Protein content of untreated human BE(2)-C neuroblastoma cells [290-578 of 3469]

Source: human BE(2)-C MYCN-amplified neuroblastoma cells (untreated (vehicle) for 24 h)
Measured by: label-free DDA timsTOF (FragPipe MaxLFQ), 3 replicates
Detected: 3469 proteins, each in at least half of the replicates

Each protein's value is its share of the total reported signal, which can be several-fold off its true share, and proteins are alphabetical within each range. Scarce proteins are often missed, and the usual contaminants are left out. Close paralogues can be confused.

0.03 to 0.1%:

| Symbol | Name |
| --- | --- |
| AARS1 | Alanine--tRNA ligase, cytoplasmic |
| ABCE1 | ATP-binding cassette sub-family E member 1 |
| ACAT1 | Acetyl-CoA acetyltransferase, mitochondrial |
| ACAT2 | Acetyl-CoA acetyltransferase, cytosolic |
| ACOT7 | Cytosolic acyl coenzyme A thioester hydrolase |
| ACTN4 | Alpha-actinin-4 |
| ACTR3 | Actin-related protein 3 |
| ADSS2 | Adenylosuccinate synthetase isozyme 2 |
| AK1 | Adenylate kinase isoenzyme 1 |
| AK2 | Adenylate kinase 2, mitochondrial |
| AKR1A1 | Aldo-keto reductase family 1 member A1 |
| AKR1C3 | Aldo-keto reductase family 1 member C3 |
| ALCAM | CD166 antigen |
| ALDH18A1 | Delta-1-pyrroline-5-carboxylate synthase |
| ALDOC | Fructose-bisphosphate aldolase C |
| ANP32B | Acidic leucine-rich nuclear phosphoprotein 32 family member B |
| ANP32E | Acidic leucine-rich nuclear phosphoprotein 32 family member E |
| ARF1 | ADP-ribosylation factor 1 |
| ASS1 | Argininosuccinate synthase |
| ATIC | Bifunctional purine biosynthesis protein ATIC |
| ATP1B3 | Sodium/potassium-transporting ATPase subunit beta-3 |
| ATP5F1C | ATP synthase F(1) complex subunit gamma, mitochondrial |
| ATP5PB | ATP synthase peripheral stalk subunit b, mitochondrial |
| ATP5PO | ATP synthase peripheral stalk subunit OSCP, mitochondrial |
| ATP6V1A | V-type proton ATPase catalytic subunit A |
| ATP6V1B2 | V-type proton ATPase subunit B, brain isoform |
| ATP6V1G1 | V-type proton ATPase subunit G 1 |
| ATXN10 | Ataxin-10 |
| ATXN2L | Ataxin-2-like protein |
| BASP1 | Brain acid soluble protein 1 |
| BCAT1 | Branched-chain-amino-acid aminotransferase, cytosolic |
| BOLA2 | BolA-like protein 2 |
| BRIX1 | Ribosome biogenesis protein BRX1 homolog |
| CACTIN | Splicing factor Cactin |
| CANX | Calnexin |
| CAPRIN1 | Caprin-1 |
| CAPZA1 | F-actin-capping protein subunit alpha-1 |
| CAPZA2 | F-actin-capping protein subunit alpha-2 |
| CAPZB | F-actin-capping protein subunit beta |
| CASP3 | Caspase-3 |
| CBR1 | Carbonyl reductase [NADPH] 1 |
| CBX5 | Chromobox protein homolog 5 |
| CCAR2 | Cell cycle and apoptosis regulator protein 2 |
| CCT4 | T-complex protein 1 subunit delta |
| CFL2 | Cofilin-2 |
| CHCHD2 | Coiled-coil-helix-coiled-coil-helix domain-containing protein 2 |
| CIAPIN1 | Anamorsin |
| CKMT1A | Creatine kinase U-type, mitochondrial |
| CLIC1 | Chloride intracellular channel protein 1 |
| CLIC4 | Chloride intracellular channel protein 4 |
| CNN3 | Calponin-3 |
| COX4I1 | Cytochrome c oxidase subunit 4 isoform 1, mitochondrial |
| COX5A | Cytochrome c oxidase subunit 5A, mitochondrial |
| COX5B | Cytochrome c oxidase subunit 5B, mitochondrial |
| COX6A1 | Cytochrome c oxidase subunit 6A1, mitochondrial |
| COX6B1 | Cytochrome c oxidase subunit 6B1 |
| CRIP2 | Cysteine-rich protein 2 |
| CRMP1 | Dihydropyrimidinase-related protein 1 |
| CSNK2B | Casein kinase II subunit beta |
| CYGB | Cytoglobin |
| DAZAP1 | DAZ-associated protein 1 |
| DBN1 | Drebrin |
| DCTPP1 | dCTP pyrophosphatase 1 |
| DDT | D-dopachrome decarboxylase |
| DDX1 | ATP-dependent RNA helicase DDX1 |
| DDX21 | Nucleolar RNA helicase 2 |
| DDX39B | Spliceosome RNA helicase DDX39B |
| DDX3X | ATP-dependent RNA helicase DDX3X |
| DLD | Dihydrolipoyl dehydrogenase, mitochondrial |
| DNAJA1 | DnaJ homolog subfamily A member 1 |
| DNAJC6 | Auxilin |
| DPYSL3 | Dihydropyrimidinase-related protein 3 |
| DPYSL4 | Dihydropyrimidinase-related protein 4 |
| DSTN | Destrin |
| DYNLRB1 | Dynein light chain roadblock-type 1 |
| EIF1 | Eukaryotic translation initiation factor 1 |
| EIF1AX | Eukaryotic translation initiation factor 1A, X-chromosomal |
| EIF2B3 | Translation initiation factor eIF2B subunit gamma |
| EIF3A | Eukaryotic translation initiation factor 3 subunit A |
| EIF3B | Eukaryotic translation initiation factor 3 subunit B |
| EIF3C | Eukaryotic translation initiation factor 3 subunit C |
| EIF3G | Eukaryotic translation initiation factor 3 subunit G |
| EIF3I | Eukaryotic translation initiation factor 3 subunit I |
| EIF3L | Eukaryotic translation initiation factor 3 subunit L |
| EIF4H | Eukaryotic translation initiation factor 4H |
| ELAVL1 | ELAV-like protein 1 |
| ELOC | Elongin-C |
| EML4 | Echinoderm microtubule-associated protein-like 4 |
| ENO3 | Beta-enolase |
| EPRS1 | Bifunctional glutamate/proline--tRNA ligase |
| ERO1A | ERO1-like protein alpha |
| ERP29 | Endoplasmic reticulum resident protein 29 |
| ESD | S-formylglutathione hydrolase |
| ETF1 | Eukaryotic peptide chain release factor subunit 1 |
| ETFA | Electron transfer flavoprotein subunit alpha, mitochondrial |
| ETFB | Electron transfer flavoprotein subunit beta |
| EWSR1 | RNA-binding protein EWS |
| FARSA | Phenylalanine--tRNA ligase alpha subunit |
| FBL | rRNA 2'-O-methyltransferase fibrillarin |
| FKBP10 | Peptidyl-prolyl cis-trans isomerase FKBP10 |
| FLNA | Filamin-A |
| G3BP1 | Ras GTPase-activating protein-binding protein 1 |
| GADD45GIP1 | Large ribosomal subunit protein mL64 |
| GARS1 | Glycine--tRNA ligase |
| GART | Trifunctional purine biosynthetic protein adenosine-3 |
| GCN1 | Stalled ribosome sensor GCN1 |
| GDI1 | Rab GDP dissociation inhibitor alpha |
| GGA1 | ADP-ribosylation factor-binding protein GGA1 |
| GLO1 | Lactoylglutathione lyase |
| GLS | Glutaminase kidney isoform, mitochondrial |
| GLUD1 | Glutamate dehydrogenase 1, mitochondrial |
| GMFB | Glia maturation factor beta |
| GMPS | GMP synthase [glutamine-hydrolyzing] |
| GNB1 | Guanine nucleotide-binding protein G(I)/G(S)/G(T) subunit beta-1 |
| GSPT1 | Eukaryotic peptide chain release factor GTP-binding subunit ERF3A |
| GSTM3 | Glutathione S-transferase Mu 3 |
| GTF2I | General transcription factor II-I |
| H1-10 | Histone H1.10 |
| H1-3 | Histone H1.3 |
| H2AX | Histone H2AX |
| HADHA | Trifunctional enzyme subunit alpha, mitochondrial |
| HDAC2 | Histone deacetylase 2 |
| HDLBP | Vigilin |
| HMGCS1 | Hydroxymethylglutaryl-CoA synthase, cytoplasmic |
| HNRNPA0 | Heterogeneous nuclear ribonucleoprotein A0 |
| HNRNPH3 | Heterogeneous nuclear ribonucleoprotein H3 |
| HNRNPLL | Heterogeneous nuclear ribonucleoprotein L-like |
| HNRNPUL2 | Heterogeneous nuclear ribonucleoprotein U-like protein 2 |
| HSPA1A | Heat shock 70 kDa protein 1A |
| HSPA4 | Heat shock 70 kDa protein 4 |
| HSPH1 | Heat shock protein 105 kDa |
| HYPK | Huntingtin-interacting protein K |
| IDH2 | Isocitrate dehydrogenase [NADP], mitochondrial |
| IGF2BP1 | Insulin-like growth factor 2 mRNA-binding protein 1 |
| IMP3 | U3 small nucleolar ribonucleoprotein protein IMP3 |
| IMPDH2 | Inosine-5'-monophosphate dehydrogenase 2 |
| IPO5 | Importin-5 |
| IPO7 | Importin-7 |
| ITPA | Inosine triphosphate pyrophosphatase |
| JPT1 | Jupiter microtubule associated homolog 1 |
| KHSRP | Far upstream element-binding protein 2 |
| KIF5B | Kinesin-1 heavy chain |
| KPNA2 | Importin subunit alpha-1 |
| LARS1 | Leucine--tRNA ligase, cytoplasmic |
| LIX1L | LIX1-like protein |
| LRRC59 | Leucine-rich repeat-containing protein 59 |
| LUC7L | Putative RNA-binding protein Luc7-like 1 |
| LUC7L2 | Putative RNA-binding protein Luc7-like 2 |
| MAP1B | Microtubule-associated protein 1B |
| MAPT | Microtubule-associated protein tau |
| MCM2 | DNA replication licensing factor MCM2 |
| MCM3 | DNA replication licensing factor MCM3 |
| MCM6 | DNA replication licensing factor MCM6 |
| MCM7 | DNA replication licensing factor MCM7 |
| METAP2 | Methionine aminopeptidase 2 |
| MRPL12 | Large ribosomal subunit protein bL12m |
| MRTO4 | mRNA turnover protein 4 homolog |
| MYH9 | Myosin-9 |
| NAP1L4 | Nucleosome assembly protein 1-like 4 |
| NASP | Nuclear autoantigenic sperm protein |
| NDUFAB1 | Acyl carrier protein, mitochondrial |
| NEFM | Neurofilament medium polypeptide |
| NOLC1 | Nucleolar and coiled-body phosphoprotein 1 |
| NUMA1 | Nuclear mitotic apparatus protein 1 |
| NUP98 | Nuclear pore complex protein Nup98-Nup96 |
| PAK2 | Serine/threonine-protein kinase PAK 2 |
| PARK7 | Parkinson disease protein 7 |
| PCMT1 | Protein-L-isoaspartate(D-aspartate) O-methyltransferase |
| PDIA4 | Protein disulfide-isomerase A4 |
| PFDN2 | Prefoldin subunit 2 |
| PFN2 | Profilin-2 |
| PGD | 6-phosphogluconate dehydrogenase, decarboxylating |
| PHPT1 | 14 kDa phosphohistidine phosphatase |
| PLD3 | 5'-3' exonuclease PLD3 |
| PNP | Purine nucleoside phosphorylase |
| PRKDC | DNA-dependent protein kinase catalytic subunit |
| PRPF19 | Pre-mRNA-processing factor 19 |
| PSAT1 | Phosphoserine aminotransferase |
| PSMA1 | Proteasome subunit alpha type-1 |
| PSMA2 | Proteasome subunit alpha type-2 |
| PSMA3 | Proteasome subunit alpha type-3 |
| PSMA5 | Proteasome subunit alpha type-5 |
| PSMA6 | Proteasome subunit alpha type-6 |
| PSMA7 | Proteasome subunit alpha type-7 |
| PSMB2 | Proteasome subunit beta type-2 |
| PSMB5 | Proteasome subunit beta type-5 |
| PSMB6 | Proteasome subunit beta type-6 |
| PSMC2 | 26S proteasome regulatory subunit 7 |
| PSMC5 | 26S proteasome regulatory subunit 8 |
| PSMC6 | 26S proteasome regulatory subunit 10B |
| PSMD1 | 26S proteasome non-ATPase regulatory subunit 1 |
| PSMD2 | 26S proteasome non-ATPase regulatory subunit 2 |
| PSMD3 | 26S proteasome non-ATPase regulatory subunit 3 |
| PSMD6 | 26S proteasome non-ATPase regulatory subunit 6 |
| PSME3 | Proteasome activator complex subunit 3 |
| PUF60 | Poly(U)-binding-splicing factor PUF60 |
| QDPR | Dihydropteridine reductase |
| RAC1 | Ras-related C3 botulinum toxin substrate 1 |
| RAD23B | UV excision repair protein RAD23 homolog B |
| RALY | RNA-binding protein Raly |
| RBBP7 | Histone-binding protein RBBP7 |
| RBM14 | RNA-binding protein 14 |
| RBM25 | RNA-binding protein 25 |
| RBM3 | RNA-binding protein 3 |
| RBM39 | RNA-binding protein 39 |
| RCC2 | Protein RCC2 |
| RNPS1 | RNA-binding protein with serine-rich domain 1 |
| RPL14 | Large ribosomal subunit protein eL14 |
| RPL24 | Large ribosomal subunit protein eL24 |
| RPL35 | Large ribosomal subunit protein uL29 |
| RPL36 | Large ribosomal subunit protein eL36 |
| RPL37A | Large ribosomal subunit protein eL43 |
| RPL8 | Large ribosomal subunit protein uL2 |
| RPN1 | Dolichyl-diphosphooligosaccharide--protein glycosyltransferase subunit 1 |
| RPS14 | Small ribosomal subunit protein uS11 |
| RPS16 | Small ribosomal subunit protein uS9 |
| RPS23 | Small ribosomal subunit protein uS12 |
| RPS26 | Small ribosomal subunit protein eS26 |
| RPS28 | Small ribosomal subunit protein eS28 |
| RSL1D1 | Ribosomal L1 domain-containing protein 1 |
| RTCB | RNA-splicing ligase RtcB homolog |
| RTRAF | RNA transcription, translation and transport factor protein |
| RUVBL1 | RuvB-like 1 |
| RUVBL2 | RuvB-like 2 |
| SAR1A | Small COPII coat GTPase SAR1A |
| SARNP | SAP domain-containing ribonucleoprotein |
| SCFD1 | Sec1 family domain-containing protein 1 |
| SEC23A | Protein transport protein Sec23A |
| SEPTIN7 | Septin-7 |
| SEPTIN9 | Septin-9 |
| SETD3 | Actin-histidine N-methyltransferase |
| SF3A3 | Splicing factor 3A subunit 3 |
| SF3B2 | Splicing factor 3B subunit 2 |
| SF3B3 | Splicing factor 3B subunit 3 |
| SHMT2 | Serine hydroxymethyltransferase, mitochondrial |
| SLC25A11 | Mitochondrial 2-oxoglutarate/malate carrier protein |
| SLC25A5 | ADP/ATP translocase 2 |
| SLC3A2 | Amino acid transporter heavy chain SLC3A2 |
| SMC2 | Structural maintenance of chromosomes protein 2 |
| SND1 | Staphylococcal nuclease domain-containing protein 1 |
| SNRNP70 | U1 small nuclear ribonucleoprotein 70 kDa |
| SNRPD1 | Small nuclear ribonucleoprotein Sm D1 |
| SNRPD2 | Small nuclear ribonucleoprotein Sm D2 |
| SNU13 | NHP2-like protein 1 |
| SNX3 | Sorting nexin-3 |
| SNX5 | Sorting nexin-5 |
| SOD1 | Superoxide dismutase [Cu-Zn] |
| SPTAN1 | Spectrin alpha chain, non-erythrocytic 1 |
| SPTBN1 | Spectrin beta chain, non-erythrocytic 1 |
| SRP14 | Signal recognition particle 14 kDa protein |
| SRRM2 | Serine/arginine repetitive matrix protein 2 |
| SRSF10 | Serine/arginine-rich splicing factor 10 |
| SRSF9 | Serine/arginine-rich splicing factor 9 |
| SSB | Lupus La protein |
| STIP1 | Stress-induced-phosphoprotein 1 |
| STRAP | Serine-threonine kinase receptor-associated protein |
| SUCLG1 | Succinate--CoA ligase [ADP/GDP-forming] subunit alpha, mitochondrial |
| SUMO1 | Small ubiquitin-related modifier 1 |
| SUPT16H | FACT complex subunit SPT16 |
| TAF15 | TATA-binding protein-associated factor 2N |
| TARDBP | TAR DNA-binding protein 43 |
| TARS1 | Threonine--tRNA ligase 1, cytoplasmic |
| TFRC | Transferrin receptor protein 1 |
| THUMPD3 | tRNA (guanine(6)-N(2))-methyltransferase THUMP3 |
| THY1 | Thy-1 membrane glycoprotein |
| TIMM13 | Mitochondrial import inner membrane translocase subunit Tim13 |
| TMPO | Lamina-associated polypeptide 2, isoform alpha |
| TMT1A | Thiol S-methyltransferase TMT1A |
| TPM4 | Tropomyosin alpha-4 chain |
| TPP2 | Tripeptidyl-peptidase 2 |
| TRA2B | Transformer-2 protein homolog beta |
| TRMT112 | Multifunctional methyltransferase subunit TRM112-like protein |
| TUBA4A | Tubulin alpha-4A chain |
| TUBB2A | Tubulin beta-2A chain |
| TUBB4B | Tubulin beta-4B chain |
| TUFM | Elongation factor Tu, mitochondrial |
| TXNDC5 | Thioredoxin domain-containing protein 5 |
| TXNRD1 | Thioredoxin reductase 1, cytoplasmic |
| U2AF1 | Splicing factor U2AF 35 kDa subunit |
| UBA2 | SUMO-activating enzyme subunit 2 |
| UBAP2L | Ubiquitin-associated protein 2-like |
| UBE2N | Ubiquitin-conjugating enzyme E2 N |
| UBE2V1 | Ubiquitin-conjugating enzyme E2 variant 1 |
| USP5 | Ubiquitin carboxyl-terminal hydrolase 5 |
| VARS1 | Valine--tRNA ligase |
| VDAC1 | Non-selective voltage-gated ion channel VDAC1 |
| VDAC2 | Non-selective voltage-gated ion channel VDAC2 |
| WARS1 | Tryptophan--tRNA ligase, cytoplasmic |
| YWHAB | 14-3-3 protein beta/alpha |